Title: RSL1D1 (Uncharacterized protein), Cavia porcellus [H0VHB5]

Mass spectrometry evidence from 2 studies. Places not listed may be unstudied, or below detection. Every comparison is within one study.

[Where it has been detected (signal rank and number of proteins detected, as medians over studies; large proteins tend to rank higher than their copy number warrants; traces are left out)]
* retina  #1600 of 6600 (1 study)
* sclera  #2100 of 6100 (1 study)
* choroid  #2900 of 6700 (1 study)

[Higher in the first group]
* left ventricle free wall of guinea pig hearts | aortic constriction plus isoproterenol heart failure vs sham control | 1.9-fold (n=4)